Homo sapiens Na(+)/dicarboxylate cotransporter 3 (SLC13A3)

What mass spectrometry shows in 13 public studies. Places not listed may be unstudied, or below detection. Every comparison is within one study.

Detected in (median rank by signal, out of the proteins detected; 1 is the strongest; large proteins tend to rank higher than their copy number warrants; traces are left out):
- kidney cortex [no. 970 of 4600 (2 studies, 890 to 1000)]
- meninges [no. 1100 of 2400 (1 study)]
- kidney [no. 1800 of 3900 (5 studies, 1200 to 3000)]
- kidney tubules [no. 2100 of 5000 (1 study)]
- kidney tubulointerstitium [no. 3400 of 6800 (1 study)]

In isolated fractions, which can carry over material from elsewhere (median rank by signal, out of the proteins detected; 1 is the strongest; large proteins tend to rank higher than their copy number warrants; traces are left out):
- kidney tubulointerstitium, cellular fraction [no. 590 of 2000 (1 study)]
- glomerulus, cellular fraction [no. 650 of 2300 (1 study)]

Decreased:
- human HepG2 hepatoma cells; diclofenac plus interleukin-6 vs interleukin-6 alone: 4× (n=3)
- human HepG2 hepatoma cells; acetaminophen vs DMSO vehicle: 2× (n=3)
- adjacent non-tumour kidney tissue from patients with chromophobe renal cell carcinoma; chromophobe renal cell carcinoma tumour vs adjacent healthy kidney tissue: quantified only in healthy kidney (n=10)
- human induced pluripotent stem cell-derived retinal pigment epithelium monolayers; 12 h after enzymatic dissociation vs undissociated monolayer: 1.4× (n=3)
- human induced pluripotent stem cell-derived retinal pigment epithelium monolayers; 48 h after enzymatic dissociation vs undissociated monolayer: 1.6× (n=3)